CELE_K01A2.5 (AB hydrolase-1 domain-containing protein) in Caenorhabditis elegans [Q9TZ58]

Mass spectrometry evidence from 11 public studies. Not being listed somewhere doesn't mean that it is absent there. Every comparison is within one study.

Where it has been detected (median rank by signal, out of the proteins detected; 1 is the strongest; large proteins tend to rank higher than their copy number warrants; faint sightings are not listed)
* young adult — rank 1900 of 5200 (2 studies, 1600 to 2100)
* embryo — rank 1300 of 1900 (1 study)
* whole animal — rank 2600 of 5000 (3 studies, 2200 to 3500)
* larva — rank 2200 of 3300 (1 study)
* whole body — rank 2900 of 5200 (2 studies, 2800 to 3000)
* whole organism — rank 3000 of 4900 (2 studies, 2900 to 3100)

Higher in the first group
* whole Caenorhabditis elegans worms | ufd-3 mutant vs wild type | 1.6× (n=3)